**Kryptolebias marmoratus XP_017272583.1, annexin A1**

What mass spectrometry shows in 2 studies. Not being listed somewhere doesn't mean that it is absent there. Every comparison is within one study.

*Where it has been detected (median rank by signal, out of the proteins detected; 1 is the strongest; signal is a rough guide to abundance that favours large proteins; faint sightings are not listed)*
- gonad; no. 99 of 370 (1 study)
- brain; no. 470 of 810 (1 study)
- forebrain; no. 710 of 1200 (1 study)